== gdhA (Glutamate dehydrogenase) in Pseudomonas putida [Q88Q23] ==

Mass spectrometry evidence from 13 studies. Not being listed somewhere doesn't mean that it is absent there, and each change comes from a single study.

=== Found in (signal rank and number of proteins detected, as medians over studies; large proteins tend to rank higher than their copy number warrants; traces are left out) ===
• cultured cells — rank 380 of 2000 (13 studies, middle half 350 to 560)

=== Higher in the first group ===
• p-coumarate added to D-alanine and L-malate vs D-alanine and L-malate alone — engineered Pseudomonas putida KT2440 strain grown in M9 minimal medium — 1.8x (n=3)
• isoprenol vs no isoprenol — Pseudomonas putida KT2440 strain HGL0500 cultured in M9 glucose medium — 1.7x (n=3)
• isoprenol vs no isoprenol — Pseudomonas putida KT2440 strain HGL0640 cultured in M9 glucose medium — 1.8x (n=3)
• CRISPRi of PP_0226, PP_0597, PP_4678 vs control strain — Pseudomonas putida KT2440 cultures — 1.9x (n=3)
• CRISPRi of PP_0226, PP_2339, PP_3365 vs control strain — Pseudomonas putida KT2440 cultures — 1.7x (n=3)
• 0.5 uM PQQ vs DMSO, start-phase culture — Pseudomonas putida KT2440 cells — 2.1x (n=4)
• 50 uM PQQ vs DMSO, start-phase culture — Pseudomonas putida KT2440 cells — 2.4x (n=4)
• acetate vs glucose as sole carbon source — rhamnolipid-producing Pseudomonas putida JAG1 (KT2440 derivative) cells grown in M9 mineral medium — 1.5x (n=5)

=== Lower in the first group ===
• fleQ deletion vs parent strain — engineered Pseudomonas putida KT2440 strain 2162 cells — 1.6x (n=4)
• 0.5 g/L isoprenol vs glucose — Pseudomonas putida KT2440 wild-type cells carrying plasmid pTE518 — 3.1x (n=2)
• 1 g/L isoprenol vs glucose — Pseudomonas putida KT2440 wild-type cells carrying plasmid pTE518 — 6.1x (n=2)
• 2 g/L isoprenol vs glucose — Pseudomonas putida KT2440 wild-type cells carrying plasmid pTE518 — 3.2x (n=2)
• CRISPRi of PP_0812, PP_0815 vs control strain — Pseudomonas putida KT2440 isoprenol-producing CRISPRi strains — 2x (n=3)
• CRISPRi PP_0751+PP_4191 vs control strain — Pseudomonas putida KT2440 CRISPRi strains engineered for isoprenol production — 2.7x (n=3)
• CRISPRi PP_0751+PP_4192 vs control strain — Pseudomonas putida KT2440 CRISPRi strains engineered for isoprenol production — 1.8x (n=3)